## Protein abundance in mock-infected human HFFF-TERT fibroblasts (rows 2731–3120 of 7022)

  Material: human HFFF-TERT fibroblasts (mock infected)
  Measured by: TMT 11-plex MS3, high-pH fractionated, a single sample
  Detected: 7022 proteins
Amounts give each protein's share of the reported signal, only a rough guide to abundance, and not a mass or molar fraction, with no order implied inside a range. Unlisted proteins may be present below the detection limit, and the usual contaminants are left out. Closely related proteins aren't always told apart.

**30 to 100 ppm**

| Gene | Accession | Protein name |
| --- | --- | --- |
| ACOX3 | O15254 | Peroxisomal acyl-coenzyme A oxidase 3 |
| ACSL1 | P33121 | Long-chain-fatty-acid--CoA ligase 1 |
| ACTR3B | Q9P1U1 | Actin-related protein 3B |
| ACY1 | Q03154 | Aminoacylase-1 |
| ADCY9 | O60503 | Adenylate cyclase type 9 |
| AGPAT3 | Q9NRZ7 | 1-acyl-sn-glycerol-3-phosphate acyltransferase gamma |
| AGRN | O00468 | Agrin |
| AHCYL2 | Q96HN2 | Adenosylhomocysteinase 3 |
| AHNAK2 | Q8IVF2 | Protein AHNAK2 |
| AKT2 | P31751 | RAC-beta serine/threonine-protein kinase |
| ALDH3A2 | P51648 | Aldehyde dehydrogenase family 3 member A2 |
| ANK1 | P16157 | Ankyrin-1 |
| ANKMY2 | Q8IV38 | Ankyrin repeat and MYND domain-containing protein 2 |
| ANKRD28 | O15084 | Serine/threonine-protein phosphatase 6 regulatory ankyrin repeat subunit A |
| ANXA3 | P12429 | Annexin A3 |
| AP2S1 | P53680 | AP-2 complex subunit sigma |
| AP4E1 | Q9UPM8 | AP-4 complex subunit epsilon-1 |
| APAF1 | O14727 | Apoptotic protease-activating factor 1 |
| APOOL | Q6UXV4 | MICOS complex subunit MIC27 |
| ARF4 | P18085 | ADP-ribosylation factor 4 |
| ARFIP2 | P53365 | Arfaptin-2 |
| ARHGAP24 | Q8N264 | Rho GTPase-activating protein 24 |
| ARHGEF40 | Q8TER5 | Rho guanine nucleotide exchange factor 40 |
| ARID2 | Q68CP9 | AT-rich interactive domain-containing protein 2 |
| ARPC5L | Q9BPX5 | Actin-related protein 2/3 complex subunit 5-like protein |
| ASAH1 | Q13510 | Acid ceramidase |
| ATF7IP | Q6VMQ6 | Activating transcription factor 7-interacting protein 1 |
| ATG5 | Q9H1Y0 | Autophagy protein 5 |
| ATL1 | Q8WXF7 | Atlastin-1 |
| ATP6V0D1 | P61421 | V-type proton ATPase subunit d 1 |
| BCR | P11274 | Breakpoint cluster region protein |
| BLVRA | P53004 | Biliverdin reductase A |
| BNIP2 | Q12982 | BCL2/adenovirus E1B 19 kDa protein-interacting protein 2 |
| BRD8 | Q9H0E9 | Bromodomain-containing protein 8 |
| C11orf68 | Q9H3H3 | UPF0696 protein C11orf68 |
| C17orf75 | Q9HAS0 | Protein Njmu-R1 |
| C2orf49 | Q9BVC5 | Ashwin |
| CAMSAP1 | Q5T5Y3 | Calmodulin-regulated spectrin-associated protein 1 |
| CAPN5 | O15484 | Calpain-5 |
| CARMIL1 | Q5VZK9 | F-actin-uncapping protein LRRC16A |
| CASK | O14936 | Peripheral plasma membrane protein CASK |
| CASP7 | P55210 | Caspase-7 |
| CBFB | Q13951 | Core-binding factor subunit beta |
| CCDC186 | Q7Z3E2 | Coiled-coil domain-containing protein 186 |
| CD2BP2 | O95400 | CD2 antigen cytoplasmic tail-binding protein 2 |
| CD46 | P15529 | Membrane cofactor protein |
| CDC40 | O60508 | Pre-mRNA-processing factor 17 |
| CDC42EP4 | Q9H3Q1 | Cdc42 effector protein 4 |
| CDK1 | P06493 | Cyclin-dependent kinase 1 |
| CDK5RAP3 | Q96JB5 | CDK5 regulatory subunit-associated protein 3 |
| CDKAL1 | Q5VV42 | Threonylcarbamoyladenosine tRNA methylthiotransferase |
| CDR2 | Q01850 | Cerebellar degeneration-related protein 2 |
| CDYL | Q9Y232 | Chromodomain Y-like protein |
| CEMIP | Q8WUJ3 | Cell migration-inducing and hyaluronan-binding protein |
| CEMIP2 | Q9UHN6 | Cell surface hyaluronidase CEMIP2 |
| CEP55 | Q53EZ4 | Centrosomal protein of 55 kDa |
| CHAF1A | Q13111 | Chromatin assembly factor 1 subunit A |
| CHD6 | Q8TD26 | Chromodomain-helicase-DNA-binding protein 6 |
| CLPB | Q9H078 | Mitochondrial disaggregase |
| CLPTM1 | O96005 | Putative lipid scramblase CLPTM1 |
| CMAS | Q8NFW8 | N-acylneuraminate cytidylyltransferase |
| CNRIP1 | Q96F85 | CB1 cannabinoid receptor-interacting protein 1 |
| CNST | Q6PJW8 | Consortin |
| COG5 | Q9UP83 | Conserved oligomeric Golgi complex subunit 5 |
| COL18A1 | P39060 | Collagen alpha-1(XVIII) chain |
| COPS8 | Q99627 | COP9 signalosome complex subunit 8 |
| COX5A | P20674 | Cytochrome c oxidase subunit 5A, mitochondrial |
| CPSF2 | Q9P2I0 | Cleavage and polyadenylation specificity factor subunit 2 |
| CPSF7 | Q8N684 | Cleavage and polyadenylation specificity factor subunit 7 |
| CPT2 | P23786 | Carnitine O-palmitoyltransferase 2, mitochondrial |
| CPXM2 | Q8N436 | Inactive carboxypeptidase-like protein X2 |
| CRAT | P43155 | Carnitine O-acetyltransferase |
| CRELD1 | Q96HD1 | Protein disulfide isomerase CRELD1 |
| CRELD2 | Q6UXH1 | Protein disulfide isomerase CRELD2 |
| CSNK2B | P67870 | Casein kinase II subunit beta |
| CSTF1 | Q05048 | Cleavage stimulation factor subunit 1 |
| CTPS2 | Q9NRF8 | CTP synthase 2 |
| CYP20A1 | Q6UW02 | Cytochrome P450 20A1 |
| CYRIB | Q9NUQ9 | CYFIP-related Rac1 interactor B |
| DCTD | P32321 | Deoxycytidylate deaminase |
| DDAH2 | O95865 | Putative hydrolase DDAH2 |
| DDR2 | Q16832 | Discoidin domain-containing receptor 2 |
| DDX3Y | O15523 | ATP-dependent RNA helicase DDX3Y |
| DDX56 | Q9NY93 | Probable ATP-dependent RNA helicase DDX56 |
| DES | P17661 | Desmin |
| DNAJC2 | Q99543 | DnaJ homolog subfamily C member 2 |
| DNAJC6 | O75061 | Auxilin |
| DPCD | Q9BVM2 | Protein DPCD |
| DPP8 | Q6V1X1 | Dipeptidyl peptidase 8 |
| DRAP1 | Q14919 | Dr1-associated corepressor |
| DVL2 | O14641 | Segment polarity protein dishevelled homolog DVL-2 |
| ECHDC1 | Q9NTX5 | Ethylmalonyl-CoA decarboxylase |
| EEF2K | O00418 | Eukaryotic elongation factor 2 kinase |
| EHHADH | Q08426 | Peroxisomal bifunctional enzyme |
| EHMT1 | Q9H9B1 | Histone-lysine N-methyltransferase EHMT1 |
| EIF2AK2 | P19525 | Interferon-induced, double-stranded RNA-activated protein kinase |
| EIF2B2 | P49770 | Translation initiation factor eIF2B subunit beta |
| EIF2B4 | Q9UI10 | Translation initiation factor eIF2B subunit delta |
| EIF2B5 | Q13144 | Translation initiation factor eIF2B subunit epsilon |
| EMSY | Q7Z589 | BRCA2-interacting transcriptional repressor EMSY |
| ENDOD1 | O94919 | Endonuclease domain-containing 1 protein |
| ERCC3 | P19447 | General transcription and DNA repair factor IIH helicase/translocase subunit XPB |
| ERGIC1 | Q969X5 | Endoplasmic reticulum-Golgi intermediate compartment protein 1 |
| ERI3 | O43414 | ERI1 exoribonuclease 3 |
| ERLIN2 | O94905 | Erlin-2 |
| ETFDH | Q16134 | Electron transfer flavoprotein-ubiquinone oxidoreductase, mitochondrial |
| EXOC3 | O60645 | Exocyst complex component 3 |
| EXOC8 | Q8IYI6 | Exocyst complex component 8 |
| EXOSC5 | Q9NQT4 | Exosome complex component RRP46 |
| FAM136A | Q96C01 | Protein FAM136A |
| FAM3C | Q92520 | Protein FAM3C |
| FCHSD1 | Q86WN1 | F-BAR and double SH3 domains protein 1 |
| FECH | P22830 | Ferrochelatase, mitochondrial |
| FGF2 | P09038 | Fibroblast growth factor 2 |
| FMNL3 | Q8IVF7 | Formin-like protein 3 |
| FOCAD | Q5VW36 | Focadhesin |
| FRMD4A | Q9P2Q2 | FERM domain-containing protein 4A |
| FUT8 | Q9BYC5 | Alpha-(1,6)-fucosyltransferase |
| GABARAPL1 | Q9H0R8 | Gamma-aminobutyric acid receptor-associated protein-like 1 |
| GAS6 | Q14393 | Growth arrest-specific protein 6 |
| GCSH | P23434 | Glycine cleavage system H protein, mitochondrial |
| GHITM | Q9H3K2 | Growth hormone-inducible transmembrane protein |
| GIT1 | Q9Y2X7 | ARF GTPase-activating protein GIT1 |
| GK | P32189 | Glycerol kinase |
| GLMN | Q92990 | Glomulin |
| GLUL | P15104 | Glutamine synthetase |
| GNA12 | Q03113 | Guanine nucleotide-binding protein subunit alpha-12 |
| GNAO1 | P09471 | Guanine nucleotide-binding protein G(o) subunit alpha |
| GNPAT | O15228 | Dihydroxyacetone phosphate acyltransferase |
| GOLPH3L | Q9H4A5 | Golgi phosphoprotein 3-like |
| GPRC5A | Q8NFJ5 | Retinoic acid-induced protein 3 |
| GRSF1 | Q12849 | G-rich sequence factor 1 |
| GSDMD | P57764 | Gasdermin-D |
| GSDME | O60443 | Gasdermin-E |
| GYS1 | P13807 | Glycogen [starch] synthase, muscle |
| H1-2 | P16403 | Histone H1.2 |
| H1-4 | P10412 | Histone H1.4 |
| HEATR5A | Q86XA9 | HEAT repeat-containing protein 5A |
| HECTD3 | Q5T447 | E3 ubiquitin-protein ligase HECTD3 |
| HERC2 | O95714 | E3 ubiquitin-protein ligase HERC2 |
| HINT1 | P49773 | Adenosine 5'-monophosphoramidase HINT1 |
| HMMR | O75330 | Hyaluronan mediated motility receptor |
| HNMT | P50135 | Histamine N-methyltransferase |
| HS1BP3 | Q53T59 | HCLS1-binding protein 3 |
| HSPA14 | Q0VDF9 | Heat shock 70 kDa protein 14 |
| IDH3B | O43837 | Isocitrate dehydrogenase [NAD] subunit beta, mitochondrial |
| IFI35 | P80217 | Interferon-induced 35 kDa protein |
| IFT27 | Q9BW83 | Intraflagellar transport protein 27 homolog |
| IGF1R | P08069 | Insulin-like growth factor 1 receptor |
| INTS13 | Q9NVM9 | Integrator complex subunit 13 |
| INTS4 | Q96HW7 | Integrator complex subunit 4 |
| INTS6 | Q9UL03 | Integrator complex subunit 6 |
| ITPRID2 | P28290 | Protein ITPRID2 |
| KATNAL1 | Q9BW62 | Katanin p60 ATPase-containing subunit A-like 1 |
| KIF1C | O43896 | Kinesin-like protein KIF1C |
| KIF3A | Q9Y496 | Kinesin-like protein KIF3A |
| KIN | O60870 | DNA/RNA-binding protein KIN17 |
| KYAT3 | Q6YP21 | Kynurenine--oxoglutarate transaminase 3 |
| LAMTOR1 | Q6IAA8 | Ragulator complex protein LAMTOR1 |
| LAS1L | Q9Y4W2 | Ribosomal biogenesis protein LAS1L |
| LIG4 | P49917 | DNA ligase 4 |
| LSM14A | Q8ND56 | Protein LSM14 homolog A |
| LSM2 | Q9Y333 | U6 snRNA-associated Sm-like protein LSm2 |
| LUC7L | Q9NQ29 | Putative RNA-binding protein Luc7-like 1 |
| LYPLA2 | O95372 | Acyl-protein thioesterase 2 |
| M6PR | P20645 | Cation-dependent mannose-6-phosphate receptor |
| MAB21L2 | Q9Y586 | Protein mab-21-like 2 |
| MAN2A1 | Q16706 | Alpha-mannosidase 2 |
| MAN2B1 | O00754 | Lysosomal alpha-mannosidase |
| MAPRE2 | Q15555 | Microtubule-associated protein RP/EB family member 2 |
| MARK3 | P27448 | MAP/microtubule affinity-regulating kinase 3 |
| MAVS | Q7Z434 | Mitochondrial antiviral-signaling protein |
| MB21D2 | Q8IYB1 | Nucleotidyltransferase MB21D2 |
| MCFD2 | Q8NI22 | Multiple coagulation factor deficiency protein 2 |
| MECP2 | P51608 | Methyl-CpG-binding protein 2 |
| MEPCE | Q7L2J0 | 7SK snRNA methylphosphate capping enzyme |
| MFN1 | Q8IWA4 | Mitofusin-1 |
| MGAT1 | P26572 | Alpha-1,3-mannosyl-glycoprotein 2-beta-N-acetylglucosaminyltransferase |
| MGST1 | P10620 | Microsomal glutathione S-transferase 1 |
| Mgu | P10746 | Uroporphyrinogen-III synthase |
| MIA2 | Q96PC5 | Melanoma inhibitory activity protein 2 |
| MIB1 | Q86YT6 | E3 ubiquitin-protein ligase MIB1 |
| MID1 | O15344 | E3 ubiquitin-protein ligase Midline-1 |
| MIDEAS | Q6PJG2 | Mitotic deacetylase-associated SANT domain protein |
| MINPP1 | Q9UNW1 | Multiple inositol polyphosphate phosphatase 1 |
| MIOS | Q9NXC5 | GATOR2 complex protein MIOS |
| MLH1 | P40692 | DNA mismatch repair protein Mlh1 |
| MMUT | P22033 | Methylmalonyl-CoA mutase, mitochondrial |
| MORC3 | Q14149 | MORC family CW-type zinc finger protein 3 |
| MPDZ | O75970 | Multiple PDZ domain protein |
| MRPL3 | P09001 | Large ribosomal subunit protein uL3m |
| MRPL46 | Q9H2W6 | Large ribosomal subunit protein mL46 |
| MRPL58 | Q14197 | Large ribosomal subunit protein mL62 |
| MRPS11 | P82912 | Small ribosomal subunit protein uS11m |
| MRPS18A | Q9NVS2 | Large ribosomal subunit protein mL66 |
| MT1E | P04732 | Metallothionein-1E |
| MTCL2 | O94964 | Microtubule cross-linking factor 2 |
| MTMR2 | Q13614 | Phosphatidylinositol-3,5-bisphosphate 3-phosphatase MTMR2 |
| MTMR9 | Q96QG7 | Myotubularin-related protein 9 |
| MXRA7 | P84157 | Matrix-remodeling-associated protein 7 |
| NBN | O60934 | Nibrin |
| NCEH1 | Q6PIU2 | Neutral cholesterol ester hydrolase 1 |
| NCKAP5L | Q9HCH0 | Nck-associated protein 5-like |
| NCLN | Q969V3 | BOS complex subunit NCLN |
| NCOA3 | Q9Y6Q9 | Nuclear receptor coactivator 3 |
| NDUFA10 | O95299 | NADH dehydrogenase [ubiquinone] 1 alpha subcomplex subunit 10, mitochondrial |
| NDUFA12 | Q9UI09 | NADH dehydrogenase [ubiquinone] 1 alpha subcomplex subunit 12 |
| NDUFA4 | O00483 | Cytochrome c oxidase subunit NDUFA4 |
| NDUFB10 | O96000 | NADH dehydrogenase [ubiquinone] 1 beta subcomplex subunit 10 |
| NDUFB11 | Q9NX14 | NADH dehydrogenase [ubiquinone] 1 beta subcomplex subunit 11, mitochondrial |
| NDUFB9 | Q9Y6M9 | NADH dehydrogenase [ubiquinone] 1 beta subcomplex subunit 9 |
| NDUFS2 | O75306 | NADH dehydrogenase [ubiquinone] iron-sulfur protein 2, mitochondrial |
| NDUFS3 | O75489 | NADH dehydrogenase [ubiquinone] iron-sulfur protein 3, mitochondrial |
| NDUFS8 | O00217 | NADH dehydrogenase [ubiquinone] iron-sulfur protein 8, mitochondrial |
| NEDD4 | P46934 | E3 ubiquitin-protein ligase NEDD4 |
| NELFA | Q9H3P2 | Negative elongation factor A |
| NIPSNAP3A | Q9UFN0 | Protein NipSnap homolog 3A |
| NMD3 | Q96D46 | 60S ribosomal export protein NMD3 |
| NMI | Q13287 | N-myc-interactor |
| NOB1 | Q9ULX3 | RNA-binding protein NOB1 |
| NOL11 | Q9H8H0 | Nucleolar protein 11 |
| NOL9 | Q5SY16 | Polynucleotide 5'-hydroxyl-kinase NOL9 |
| NOM1 | Q5C9Z4 | Nucleolar MIF4G domain-containing protein 1 |
| NOP53 | Q9NZM5 | Ribosome biogenesis protein NOP53 |
| NOSIP | Q9Y314 | Nitric oxide synthase-interacting protein |
| NR3C1 | P04150 | Glucocorticoid receptor |
| NTPCR | Q9BSD7 | Cancer-related nucleoside-triphosphatase |
| NUDCD3 | Q8IVD9 | NudC domain-containing protein 3 |
| NUP62 | P37198 | Nuclear pore glycoprotein p62 |
| OSTF1 | Q92882 | Osteoclast-stimulating factor 1 |
| OXR1 | Q8N573 | Oxidation resistance protein 1 |
| P3H2 | Q8IVL5 | Prolyl 3-hydroxylase 2 |
| PACSIN3 | Q9UKS6 | Protein kinase C and casein kinase substrate in neurons protein 3 |
| PAK4 | O96013 | Serine/threonine-protein kinase PAK 4 |
| PALS1 | Q8N3R9 | Protein PALS1 |
| PAPOLA | P51003 | Poly(A) polymerase alpha |
| PATL1 | Q86TB9 | Protein PAT1 homolog 1 |
| PCF11 | O94913 | Pre-mRNA cleavage complex 2 protein Pcf11 |
| PCID2 | Q5JVF3 | PCI domain-containing protein 2 |
| PCNT | O95613 | Pericentrin |
| PDCL | Q13371 | Phosducin-like protein |
| PDCL3 | Q9H2J4 | Phosducin-like protein 3 |
| PDE1C | Q14123 | Dual specificity calcium/calmodulin-dependent 3',5'-cyclic nucleotide phosphodiesterase 1C |
| PDE4DIP | Q5VU43 | Myomegalin |
| PDPR | Q8NCN5 | Pyruvate dehydrogenase phosphatase regulatory subunit, mitochondrial |
| PDZRN3 | Q9UPQ7 | E3 ubiquitin-protein ligase PDZRN3 |
| PEX19 | P40855 | Peroxisomal biogenesis factor 19 |
| PFDN5 | Q99471 | Prefoldin subunit 5 |
| PGM2L1 | Q6PCE3 | Glucose 1,6-bisphosphate synthase |
| PHF14 | O94880 | PHD finger protein 14 |
| PIGS | Q96S52 | GPI-anchor transamidase component PIGS |
| PIK3C2A | O00443 | Phosphatidylinositol 4-phosphate 3-kinase C2 domain-containing subunit alpha |
| PIK3C3 | Q8NEB9 | Phosphatidylinositol 3-kinase catalytic subunit type 3 |
| PIK3CA | P42336 | Phosphatidylinositol 4,5-bisphosphate 3-kinase catalytic subunit alpha isoform |
| PIP4K2C | Q8TBX8 | Phosphatidylinositol 5-phosphate 4-kinase type-2 gamma |
| PLEKHA5 | Q9HAU0 | Pleckstrin homology domain-containing family A member 5 |
| PLPBP | O94903 | Pyridoxal phosphate homeostasis protein |
| PLRG1 | O43660 | Pleiotropic regulator 1 |
| PMPCA | Q10713 | Mitochondrial-processing peptidase subunit alpha |
| PMPCB | O75439 | Mitochondrial-processing peptidase subunit beta |
| PNKP | Q96T60 | Bifunctional polynucleotide phosphatase/kinase |
| POLR1G | O15446 | DNA-directed RNA polymerase I subunit RPA34 |
| POLR3B | Q9NW08 | DNA-directed RNA polymerase III subunit RPC2 |
| PPAN | Q9NQ55 | Suppressor of SWI4 1 homolog |
| PPIL3 | Q9H2H8 | Peptidyl-prolyl cis-trans isomerase-like 3 |
| PPM1B | O75688 | Protein phosphatase 1B |
| PPP3CB | P16298 | Serine/threonine-protein phosphatase 2B catalytic subunit beta isoform |
| PPP3R1 | P63098 | Calcineurin subunit B type 1 |
| PPP4R1 | Q8TF05 | Serine/threonine-protein phosphatase 4 regulatory subunit 1 |
| PPP4R2 | Q9NY27 | Serine/threonine-protein phosphatase 4 regulatory subunit 2 |
| PRC1 | O43663 | Protein regulator of cytokinesis 1 |
| PRPF38A | Q8NAV1 | Pre-mRNA-splicing factor 38A |
| PRR12 | Q9ULL5 | Proline-rich protein 12 |
| PURB | Q96QR8 | Transcriptional regulator protein Pur-beta |
| PWP1 | Q13610 | Periodic tryptophan protein 1 homolog |
| PWP2 | Q15269 | Periodic tryptophan protein 2 homolog |
| PYM1 | Q9BRP8 | Partner of Y14 and mago |
| RAB4B | P61018 | Ras-related protein Rab-4B |
| RABL6 | Q3YEC7 | Rab-like protein 6 |
| RAI1 | Q7Z5J4 | Retinoic acid-induced protein 1 |
| RALGPS2 | Q86X27 | Ras-specific guanine nucleotide-releasing factor RalGPS2 |
| RAP2B | P61225 | Ras-related protein Rap-2b |
| RAPGEF6 | Q8TEU7 | Rap guanine nucleotide exchange factor 6 |
| RBBP4 | Q09028 | Histone-binding protein RBBP4 |
| RBM19 | Q9Y4C8 | Probable RNA-binding protein 19 |
| RBM33 | Q96EV2 | RNA-binding protein 33 |
| RBMS3 | Q6XE24 | RNA-binding motif, single-stranded-interacting protein 3 |
| RBPJ | Q06330 | Recombining binding protein suppressor of hairless |
| RBPMS | Q93062 | RNA-binding protein with multiple splicing |
| RBSN | Q9H1K0 | Rabenosyn-5 |
| RFC3 | P40938 | Replication factor C subunit 3 |
| RHOB | P62745 | Rho-related GTP-binding protein RhoB |
| RNF25 | Q96BH1 | E3 ubiquitin-protein ligase RNF25 |
| RRAS | P10301 | Ras-related protein R-Ras |
| RRP7A | Q9Y3A4 | Ribosomal RNA-processing protein 7 homolog A |
| RUFY2 | Q8WXA3 | RUN and FYVE domain-containing protein 2 |
| SAP18 | O00422 | Histone deacetylase complex subunit SAP18 |
| SAP30BP | Q9UHR5 | SAP30-binding protein |
| SCARF2 | Q96GP6 | Scavenger receptor class F member 2 |
| SCCPDH | Q8NBX0 | Saccharopine dehydrogenase-like oxidoreductase |
| SCRIB | Q14160 | Protein scribble homolog |
| SDAD1 | Q9NVU7 | Protein SDA1 homolog |
| SDCBP | O00560 | Syntenin-1 |
| SDF2 | Q99470 | Stromal cell-derived factor 2 |
| SEC14L1 | Q92503 | SEC14-like protein 1 |
| SEC14L2 | O76054 | SEC14-like protein 2 |
| SEC24A | O95486 | Protein transport protein Sec24A |
| SELENOM | Q8WWX9 | Selenoprotein M |
| SETD1A | O15047 | Histone-lysine N-methyltransferase SETD1A |
| SETX | Q7Z333 | Probable helicase senataxin |
| SF3B5 | Q9BWJ5 | Splicing factor 3B subunit 5 |
| SH3PXD2A | Q5TCZ1 | SH3 and PX domain-containing protein 2A |
| SHC1 | P29353 | SHC-transforming protein 1 |
| SIPA1L3 | O60292 | Signal-induced proliferation-associated 1-like protein 3 |
| SLC25A20 | O43772 | Mitochondrial carnitine/acylcarnitine carrier protein |
| SLC25A31 | Q9H0C2 | ADP/ATP translocase 4 |
| SLC33A1 | O00400 | Acetyl-coenzyme A transporter 1 |
| SLC38A10 | Q9HBR0 | Solute carrier family 38 member 10 |
| SLU7 | O95391 | Pre-mRNA-splicing factor SLU7 |
| SMARCB1 | Q12824 | SWI/SNF-related matrix-associated actin-dependent regulator of chromatin subfamily B member 1 |
| SMARCD2 | Q92925 | SWI/SNF-related matrix-associated actin-dependent regulator of chromatin subfamily D member 2 |
| SMG6 | Q86US8 | Telomerase-binding protein EST1A |
| SMYD2 | Q9NRG4 | N-lysine methyltransferase SMYD2 |
| SNAP29 | O95721 | Synaptosomal-associated protein 29 |
| SNRNP27 | Q8WVK2 | U4/U6.U5 small nuclear ribonucleoprotein 27 kDa protein |
| SNX17 | Q15036 | Sorting nexin-17 |
| SNX29 | Q8TEQ0 | Sorting nexin-29 |
| SORBS3 | O60504 | Vinexin |
| SPAG5 | Q96R06 | Sperm-associated antigen 5 |
| SPAST | Q9UBP0 | Spastin |
| SPCS3 | P61009 | Signal peptidase complex subunit 3 |
| SPDL1 | Q96EA4 | Protein Spindly |
| SQLE | Q14534 | Squalene monooxygenase |
| SRCAP | Q6ZRS2 | Helicase SRCAP |
| SRP19 | P09132 | Signal recognition particle 19 kDa protein |
| SSH1 | Q8WYL5 | Protein phosphatase Slingshot homolog 1 |
| STIM1 | Q13586 | Stromal interaction molecule 1 |
| STK38L | Q9Y2H1 | Serine/threonine-protein kinase 38-like |
| STOML2 | Q9UJZ1 | Stomatin-like protein 2, mitochondrial |
| STRN3 | Q13033 | Striatin-3 |
| SYNRG | Q9UMZ2 | Synergin gamma |
| TAB1 | Q15750 | TGF-beta-activated kinase 1 and MAP3K7-binding protein 1 |
| TBL1XR1 | Q9BZK7 | F-box-like/WD repeat-containing protein TBL1XR1 |
| TBRG4 | Q969Z0 | FAST kinase domain-containing protein 4 |
| TDRD3 | Q9H7E2 | Tudor domain-containing protein 3 |
| TERF2IP | Q9NYB0 | Telomeric repeat-binding factor 2-interacting protein 1 |
| TEX10 | Q9NXF1 | Testis-expressed protein 10 |
| TFAM | Q00059 | Transcription factor A, mitochondrial |
| THUMPD3 | Q9BV44 | tRNA (guanine(6)-N(2))-methyltransferase THUMP3 |
| THY1 | P04216 | Thy-1 membrane glycoprotein |
| TICAM2 | Q86XR7 | TIR domain-containing adapter molecule 2 |
| TJAP1 | Q5JTD0 | Tight junction-associated protein 1 |
| TK1 | P04183 | Thymidine kinase, cytosolic |
| TLR9 | Q9NR96 | Toll-like receptor 9 |
| TMCO3 | Q6UWJ1 | Transmembrane and coiled-coil domain-containing protein 3 |
| TMOD2 | Q9NZR1 | Tropomodulin-2 |
| TOM1 | O60784 | Target of Myb1 membrane trafficking protein |
| TOR1B | O14657 | Torsin-1B |
| TOX4 | O94842 | TOX high mobility group box family member 4 |
| TP53I3 | Q53FA7 | Quinone oxidoreductase PIG3 |
| TRAF5 | O00463 | TNF receptor-associated factor 5 |
| TRIM56 | Q9BRZ2 | E3 ubiquitin-protein ligase TRIM56 |
| TRNT1 | Q96Q11 | CCA tRNA nucleotidyltransferase 1, mitochondrial |
| TTC27 | Q6P3X3 | Tetratricopeptide repeat protein 27 |
| TTF2 | Q9UNY4 | Transcription termination factor 2 |
| TXNDC17 | Q9BRA2 | Thioredoxin domain-containing protein 17 |
| UBE2C | O00762 | Ubiquitin-conjugating enzyme E2 C |
| UBE3A | Q05086 | Ubiquitin-protein ligase E3A |
| UBXN6 | Q9BZV1 | UBX domain-containing protein 6 |
| UFC1 | Q9Y3C8 | Ubiquitin-fold modifier-conjugating enzyme 1 |
| USP39 | Q53GS9 | Ubiquitin carboxyl-terminal hydrolase 39 |
| UTP18 | Q9Y5J1 | U3 small nucleolar RNA-associated protein 18 homolog |
| VASN | Q6EMK4 | Vasorin |
| VAV2 | P52735 | Guanine nucleotide exchange factor VAV2 |
| VIRMA | Q69YN4 | Protein virilizer homolog |
| VPS8 | Q8N3P4 | Vacuolar protein sorting-associated protein 8 homolog |
| VRK1 | Q99986 | Serine/threonine-protein kinase VRK1 |
| VTI1B | Q9UEU0 | Vesicle transport through interaction with t-SNAREs homolog 1B |
| WASL | O00401 | Actin nucleation-promoting factor WASL |
| WBP2 | Q969T9 | WW domain-binding protein 2 |
| WDFY1 | Q8IWB7 | WD repeat and FYVE domain-containing protein 1 |
| WDR48 | Q8TAF3 | WD repeat-containing protein 48 |
| WDR91 | A4D1P6 | WD repeat-containing protein 91 |
| WRNIP1 | Q96S55 | ATPase WRNIP1 |
| YARS2 | Q9Y2Z4 | Tyrosine--tRNA ligase, mitochondrial |
| YY1 | P25490 | Transcriptional repressor protein YY1 |
| ZCCHC24 | Q8N2G6 | Zinc finger CCHC domain-containing protein 24 |
| ZMIZ1 | Q9ULJ6 | Zinc finger MIZ domain-containing protein 1 |
| ZNF346 | Q9UL40 | Zinc finger protein 346 |
| ZWILCH | Q9H900 | Protein zwilch homolog |